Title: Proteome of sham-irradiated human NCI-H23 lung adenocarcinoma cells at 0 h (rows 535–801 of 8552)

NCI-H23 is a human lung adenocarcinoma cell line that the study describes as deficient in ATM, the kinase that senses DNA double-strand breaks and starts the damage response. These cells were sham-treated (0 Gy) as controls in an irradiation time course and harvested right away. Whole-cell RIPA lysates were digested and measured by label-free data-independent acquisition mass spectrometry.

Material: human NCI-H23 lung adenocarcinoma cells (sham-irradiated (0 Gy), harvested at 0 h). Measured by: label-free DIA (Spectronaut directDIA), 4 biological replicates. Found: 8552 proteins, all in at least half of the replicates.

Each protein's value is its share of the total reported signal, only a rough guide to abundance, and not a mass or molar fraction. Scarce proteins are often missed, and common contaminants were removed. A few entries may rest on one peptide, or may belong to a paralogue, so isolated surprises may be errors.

* MACF1 – Microtubule actin crosslinking factor 1	0.033%
* MSH2 – DNA mismatch repair protein Msh2	0.033%
* PCK2 – Phosphoenolpyruvate carboxykinase [GTP], mitochondrial	0.033%
* ME2 – NAD-dependent malic enzyme, mitochondrial	0.033%
* SDHA – Succinate dehydrogenase [ubiquinone] flavoprotein subunit, mitochondrial	0.033%
* FSCN1 – Fascin	0.033%
* GRSF1 – G-rich sequence factor 1	0.032%
* CD44 – CD44 antigen	0.032%
* CSE1L – Exportin-2	0.032%
* ANLN – Anillin	0.032%
* NCSTN – Nicastrin	0.032%
* PYCR1 – Pyrroline-5-carboxylate reductase 1, mitochondrial	0.032%
* MCM7 – DNA replication licensing factor MCM7	0.032%
* IARS2 – Isoleucine--tRNA ligase, mitochondrial	0.032%
* ACOT9 – Acyl-coenzyme A thioesterase 9, mitochondrial	0.031%
* BCL2L2 – Bcl-2-like protein 2	0.031%
* RCC2 – Protein RCC2	0.031%
* HCFC1 – Host cell factor 1	0.031%
* TLN1 – Talin-1	0.031%
* NUDT21 – Cleavage and polyadenylation specificity factor subunit 5	0.031%
* RCN1 – Reticulocalbin-1	0.031%
* H3-3A – Histone H3.3	0.031%
* NIPSNAP1 – Protein NipSnap homolog 1	0.031%
* STRAP – Serine-threonine kinase receptor-associated protein	0.031%
* CERS2 – Ceramide synthase 2	0.031%
* AGK – Acylglycerol kinase, mitochondrial	0.031%
* AHSA1 – Activator of 90 kDa heat shock protein ATPase homolog 1	0.031%
* TMEM168 – Transmembrane protein 168	0.031%
* SRPRB – Signal recognition particle receptor subunit beta	0.031%
* RAB14 – Ras-related protein Rab-14	0.031%
* EIF3CL/EIF3C – Eukaryotic translation initiation factor 3 subunit C-like protein	0.031%
* NIP7 – 60S ribosome subunit biogenesis protein NIP7 homolog	0.031%
* MRPS27 – Small ribosomal subunit protein mS27	0.03%
* RECQL – ATP-dependent DNA helicase Q1	0.03%
* RTN4 – Reticulon-4	0.03%
* C1QBP – Complement component 1 Q subcomponent-binding protein, mitochondrial	0.03%
* NIPSNAP2 – Protein NipSnap homolog 2	0.03%
* DAP3 – Small ribosomal subunit protein mS29	0.03%
* SYNGR2 – Synaptogyrin-2	0.03%
* NOMO2 – BOS complex subunit NOMO2	0.03%
* NDUFS3 – NADH dehydrogenase [ubiquinone] iron-sulfur protein 3, mitochondrial	0.03%
* UBA1 – Ubiquitin-like modifier-activating enzyme 1	0.03%
* AGPS – Alkyldihydroxyacetonephosphate synthase, peroxisomal	0.03%
* PLOD3 – Multifunctional procollagen lysine hydroxylase and glycosyltransferase LH3	0.03%
* SEC11A – Signal peptidase complex catalytic subunit SEC11A	0.03%
* SP100 – Nuclear autoantigen Sp-100	0.03%
* SMARCC1 – SWI/SNF complex subunit SMARCC1	0.03%
* TPD52L2 – Tumor protein D54	0.029%
* DAD1 – Dolichyl-diphosphooligosaccharide--protein glycosyltransferase subunit DAD1	0.029%
* POR – NADPH--cytochrome P450 reductase	0.029%
* GCN1 – Stalled ribosome sensor GCN1	0.029%
* DHRS4 – Dehydrogenase/reductase SDR family member 4	0.029%
* OPA1 – Dynamin-like GTPase OPA1, mitochondrial	0.029%
* H1-3 – Histone H1.3	0.029%
* CNPY2 – Protein canopy homolog 2	0.029%
* PNN – Pinin	0.029%
* SMC4 – Structural maintenance of chromosomes protein 4	0.029%
* EBNA1BP2 – Probable rRNA-processing protein EBP2	0.029%
* RARS1 – Arginine--tRNA ligase, cytoplasmic	0.029%
* DDB1 – DNA damage-binding protein 1	0.029%
* RBM12 – RNA-binding protein 12	0.029%
* NUDC – Nuclear migration protein nudC	0.029%
* SPCS2 – Signal peptidase complex subunit 2	0.029%
* EIF2S3 – Eukaryotic translation initiation factor 2 subunit 3	0.029%
* ACSL3 – Fatty acid CoA ligase Acsl3	0.029%
* DHRS7 – Dehydrogenase/reductase SDR family member 7	0.029%
* NDUFV1 – NADH dehydrogenase [ubiquinone] flavoprotein 1, mitochondrial	0.029%
* PEBP1 – Phosphatidylethanolamine-binding protein 1	0.029%
* RHOA – Transforming protein RhoA	0.029%
* TCOF1 – Treacle ribosome biogenesis factor 1	0.029%
* DDX47 – Probable ATP-dependent RNA helicase DDX47	0.029%
* NCAPD2 – Condensin complex subunit 1	0.029%
* UGGT1 – UDP-glucose:glycoprotein glucosyltransferase 1	0.029%
* MRPS28 – Small ribosomal subunit protein bS1m	0.029%
* AKAP12 – A-kinase anchor protein 12	0.028%
* TOMM40 – Mitochondrial import receptor subunit TOM40 homolog	0.028%
* CHCHD2 – Coiled-coil-helix-coiled-coil-helix domain-containing protein 2	0.028%
* TMEM43 – Transmembrane protein 43	0.028%
* PLS3 – Plastin-3	0.028%
* GNAS – Guanine nucleotide-binding protein G(s) subunit alpha isoforms short	0.028%
* NARS1 – Asparagine--tRNA ligase, cytoplasmic	0.028%
* TBCA – Tubulin-specific chaperone A	0.028%
* RBMX – RNA-binding motif protein, X chromosome	0.028%
* HNRNPA0 – Heterogeneous nuclear ribonucleoprotein A0	0.028%
* KPNA2 – Importin subunit alpha-1	0.028%
* SUCLA2 – Succinate--CoA ligase [ADP-forming] subunit beta, mitochondrial	0.028%
* OXSR1 – Serine/threonine-protein kinase OSR1	0.028%
* ATL3 – Atlastin-3	0.028%
* CD47 – Leukocyte surface antigen CD47	0.028%
* CORO7 – Coronin-7	0.028%
* RSL1D1 – Ribosomal L1 domain-containing protein 1	0.028%
* NSF – Vesicle-fusing ATPase	0.028%
* PCYOX1 – Prenylcysteine oxidase 1	0.028%
* GMPS – GMP synthase [glutamine-hydrolyzing]	0.028%
* EPRS1 – Bifunctional glutamate/proline--tRNA ligase	0.027%
* CSDE1 – Cold shock domain-containing protein E1	0.027%
* TFG – Protein TFG	0.027%
* OCIAD1 – OCIA domain-containing protein 1	0.027%
* RRP9 – U3 small nucleolar RNA-interacting protein 2	0.027%
* MYBBP1A – Myb-binding protein 1A	0.027%
* MRPL19 – Large ribosomal subunit protein bL19m	0.027%
* IMPDH – Inosine-5'-monophosphate dehydrogenase	0.027%
* SYPL1 – Synaptophysin-like protein 1	0.027%
* RPL39/RPL39P5 – Large ribosomal subunit protein eL39	0.027%
* PSMA7 – Proteasome subunit alpha type-7	0.027%
* CCDC137 – Coiled-coil domain-containing protein 137	0.027%
* ACIN1 – Apoptotic chromatin condensation inducer in the nucleus	0.027%
* NUP155 – Nuclear pore complex protein Nup155	0.027%
* UBE2I – SUMO-conjugating enzyme UBC9	0.027%
* RPL27 – Large ribosomal subunit protein eL27	0.027%
* ELOVL5 – Very long chain fatty acid elongase 5	0.027%
* RAB10 – Ras-related protein Rab-10	0.027%
* CAVIN1 – Caveolae-associated protein 1	0.027%
* PTGES2 – Prostaglandin E synthase 2	0.027%
* UBAP2L – Ubiquitin-associated protein 2-like	0.027%
* ABCG2 – Broad substrate specificity ATP-binding cassette transporter ABCG2	0.027%
* MRPL37 – Large ribosomal subunit protein mL37	0.027%
* HSPH1 – Heat shock protein 105 kDa	0.027%
* RPL27A – Large ribosomal subunit protein uL15	0.027%
* GART – Trifunctional purine biosynthetic protein adenosine-3	0.026%
* FKBP3 – Peptidyl-prolyl cis-trans isomerase FKBP3	0.026%
* HMGA1 – High mobility group protein HMG-I/HMG-Y	0.026%
* PSMA3 – Proteasome subunit alpha type-3	0.026%
* SIGMAR1 – Sigma non-opioid intracellular receptor 1	0.026%
* SCP2 – Sterol carrier protein 2	0.026%
* ERO1A – ERO1-like protein alpha	0.026%
* SSR1 – Translocon-associated protein subunit alpha	0.026%
* KMT2C – Histone-lysine N-methyltransferase 2C	0.026%
* M6PR – Cation-dependent mannose-6-phosphate receptor	0.026%
* MYO1C – Unconventional myosin-Ic	0.026%
* LAMP2 – Lysosome-associated membrane glycoprotein 2	0.026%
* EIF3E – Eukaryotic translation initiation factor 3 subunit E	0.026%
* MRPL45 – Large ribosomal subunit protein mL45	0.026%
* SRI – Sorcin	0.026%
* NUP93 – Nuclear pore complex protein Nup93	0.026%
* SET – Protein SET	0.026%
* PSMC4 – 26S proteasome regulatory subunit 6B	0.026%
* CAV1 – Caveolin-1	0.026%
* PGRMC2 – Membrane-associated progesterone receptor component 2	0.026%
* MCM5 – DNA replication licensing factor MCM5	0.026%
* SEPTIN2 – Septin-2	0.026%
* SNRNP200 – U5 small nuclear ribonucleoprotein 200 kDa helicase	0.026%
* PPP2R1A – Serine/threonine-protein phosphatase 2A 65 kDa regulatory subunit A alpha isoform	0.026%
* IARS1 – Isoleucine--tRNA ligase, cytoplasmic	0.026%
* DHX15 – ATP-dependent RNA helicase DHX15	0.026%
* TUBB8B – Tubulin beta 8B	0.025%
* NDUFS2 – NADH dehydrogenase [ubiquinone] iron-sulfur protein 2, mitochondrial	0.025%
* SLC35B2 – Adenosine 3'-phospho 5'-phosphosulfate transporter 1	0.025%
* YARS2 – Tyrosine--tRNA ligase, mitochondrial	0.025%
* PGD – 6-phosphogluconate dehydrogenase, decarboxylating	0.025%
* ATP5F1E/ATP5F1EP2 – ATP synthase F(1) complex subunit epsilon, mitochondrial	0.025%
* PQBP1 – Polyglutamine-binding protein 1	0.025%
* CLPX – ATP-dependent clpX-like chaperone, mitochondrial	0.025%
* IKBIP – Inhibitor of nuclear factor kappa-B kinase-interacting protein	0.025%
* GNAI1 – Guanine nucleotide-binding protein G(i) subunit alpha-1	0.025%
* CACYBP – Calcyclin-binding protein	0.025%
* HINT1 – Adenosine 5'-monophosphoramidase HINT1	0.025%
* SMC2 – Structural maintenance of chromosomes protein 2	0.025%
* MRPS31 – Small ribosomal subunit protein mS31	0.025%
* SF1 – Splicing factor 1	0.025%
* RAD23B – UV excision repair protein RAD23 homolog B	0.025%
* IPO7 – Importin-7	0.025%
* RAB8A – Ras-related protein Rab-8A	0.025%
* ARPC1B – Actin-related protein 2/3 complex subunit 1B	0.025%
* NCLN – BOS complex subunit NCLN	0.025%
* PON2 – Paraoxonase	0.025%
* RPL32 – Large ribosomal subunit protein eL32	0.024%
* TIA1 – Cytotoxic granule associated RNA binding protein TIA1	0.024%
* RPL29 – Large ribosomal subunit protein eL29	0.024%
* EMC1 – ER membrane protein complex subunit 1	0.024%
* RPS7 – Small ribosomal subunit protein eS7	0.024%
* PSMA4 – Proteasome subunit alpha type-4	0.024%
* MSH6 – DNA mismatch repair protein Msh6	0.024%
* COPA – Coatomer subunit alpha	0.024%
* PSMB4 – Proteasome subunit beta type-4	0.024%
* CPSF7 – Cleavage and polyadenylation specificity factor subunit 7	0.024%
* HINT2 – Adenosine 5'-monophosphoramidase HINT2	0.024%
* ERLIN2 – Erlin-2	0.024%
* MAGOHB – Protein mago nashi homolog 2	0.024%
* YWHAG – 14-3-3 protein gamma	0.024%
* ARF1 – ADP-ribosylation factor 1	0.024%
* MRPL38 – Large ribosomal subunit protein mL38	0.024%
* BRIX1 – Ribosome biogenesis protein BRX1 homolog	0.024%
* EIF3B – Eukaryotic translation initiation factor 3 subunit B	0.024%
* SQOR – Sulfide:quinone oxidoreductase, mitochondrial	0.024%
* PEDS1-UBE2V1 – HCG2044781	0.024%
* AP2B1 – AP-2 complex subunit beta	0.024%
* DDX3X – ATP-dependent RNA helicase DDX3X	0.024%
* IQGAP1 – Ras GTPase-activating-like protein IQGAP1	0.024%
* HSD17B11 – Estradiol 17-beta-dehydrogenase 11	0.024%
* SF3B1 – Splicing factor 3B subunit 1	0.024%
* DDX42 – ATP-dependent RNA helicase DDX42	0.024%
* RTRAF – RNA transcription, translation and transport factor protein	0.024%
* SLC25A22 – Mitochondrial glutamate carrier 1	0.024%
* COX7A2 – Cytochrome c oxidase subunit 7A2, mitochondrial	0.024%
* GATD3 – Glutamine amidotransferase-like class 1 domain-containing protein 3, mitochondrial	0.024%
* TLN2 – Talin-2	0.024%
* DTYMK – Thymidylate kinase	0.023%
* PRPF8 – Pre-mRNA-processing-splicing factor 8	0.023%
* SSB – Lupus La protein	0.023%
* GNA11 – Guanine nucleotide-binding protein subunit alpha-11	0.023%
* TM9SF4 – Transmembrane 9 superfamily member 4	0.023%
* NOC2L – Nucleolar complex protein 2 homolog	0.023%
* RANBP1 – Ran-specific GTPase-activating protein	0.023%
* CDK2 – Cyclin-dependent kinase 2	0.023%
* LGALS3 – Galectin-3	0.023%
* ACSL4 – Long-chain-fatty-acid--CoA ligase 4	0.023%
* CISD2 – CDGSH iron-sulfur domain-containing protein 2	0.023%
* PSPC1 – Paraspeckle component 1	0.023%
* EML4 – Echinoderm microtubule-associated protein-like 4	0.023%
* WDR1 – WD repeat-containing protein 1	0.023%
* OLA1 – Obg-like ATPase 1	0.023%
* WBP11 – WW domain-binding protein 11	0.023%
* GRHPR – Glyoxylate reductase/hydroxypyruvate reductase	0.023%
* EIF3A – Eukaryotic translation initiation factor 3 subunit A	0.023%
* MLLT10 – Protein AF-10	0.023%
* XPO1 – Exportin-1	0.023%
* FXR1 – RNA-binding protein FXR1	0.023%
* SMCHD1 – Structural maintenance of chromosomes flexible hinge domain-containing protein 1	0.023%
* HIBCH – 3-hydroxyisobutyryl-CoA hydrolase, mitochondrial	0.023%
* GTPBP4 – GTP-binding protein 4	0.023%
* MT-CO2 – Cytochrome c oxidase subunit 2	0.023%
* PPT1 – Palmitoyl-protein thioesterase 1	0.023%
* MRPL11 – Large ribosomal subunit protein uL11m	0.023%
* MAP4 – Microtubule-associated protein	0.023%
* NDUFB2 – NADH dehydrogenase [ubiquinone] 1 beta subcomplex subunit 2, mitochondrial	0.023%
* MTDH – Protein LYRIC	0.023%
* PYGM – Glycogen phosphorylase, muscle form	0.022%
* MRPL21 – Large ribosomal subunit protein bL21m	0.022%
* CSTF2 – Cleavage stimulation factor subunit 2	0.022%
* STT3B – Dolichyl-diphosphooligosaccharide--protein glycosyltransferase subunit STT3B	0.022%
* SF3A1 – Splicing factor 3A subunit 1	0.022%
* PSMC1 – 26S proteasome regulatory subunit 4	0.022%
* MRPL43 – Large ribosomal subunit protein mL43	0.022%
* QARS1 – Glutamine--tRNA ligase	0.022%
* PPP1CA – Serine/threonine-protein phosphatase PP1-alpha catalytic subunit	0.022%
* TFB2M – Dimethyladenosine transferase 2, mitochondrial	0.022%
* CYB5R3 – NADH-cytochrome b5 reductase 3	0.022%
* HMGB2 – High mobility group protein B2	0.022%
* DHODH – Dihydroorotate dehydrogenase (quinone), mitochondrial	0.022%
* YARS1 – Tyrosine--tRNA ligase, cytoplasmic	0.022%
* ATP2A3 – Sarcoplasmic/endoplasmic reticulum calcium ATPase 3	0.022%
* MTREX – Exosome RNA helicase MTR4	0.022%
* SLC29A1 – Equilibrative nucleoside transporter 1	0.022%
* CD9 – CD9 antigen	0.022%
* NDUFS1 – NADH-ubiquinone oxidoreductase 75 kDa subunit, mitochondrial	0.022%
* POLDIP2 – Polymerase delta-interacting protein 2	0.022%
* ST13 – Hsc70-interacting protein	0.022%
* SCO1 – Protein SCO1 homolog, mitochondrial	0.022%
* G3BP1 – Ras GTPase-activating protein-binding protein 1	0.022%
* SRP14 – Signal recognition particle 14 kDa protein	0.022%
* A0A0B4J269 – G-protein coupled receptors family 1 profile domain-containing protein	0.022%
* FDPS – Farnesyl pyrophosphate synthase	0.021%
* PITRM1 – Presequence protease, mitochondrial	0.021%
* SPTLC1 – Serine palmitoyltransferase long chain base subunit 1	0.021%
* ACLY – ATP-citrate synthase	0.021%
* SLC25A1 – Tricarboxylate transport protein, mitochondrial	0.021%
* GLRX3 – Glutaredoxin-3	0.021%
* DNAJA2 – DnaJ homolog subfamily A member 2	0.021%
* ITGA6 – Integrin alpha-6	0.021%
* OXCT1 – Succinyl-CoA:3-ketoacid coenzyme A transferase 1, mitochondrial	0.021%
* CCAR1 – Cell division cycle and apoptosis regulator protein 1	0.021%
* RPS29 – Small ribosomal subunit protein uS14	0.021%
* HP1BP3 – Heterochromatin protein 1-binding protein 3	0.021%
* DNAJA3 – DnaJ homolog subfamily A member 3, mitochondrial	0.021%
* CPSF6 – Cleavage and polyadenylation specificity factor subunit 6	0.021%
* CUL1 – Cullin-1	0.021%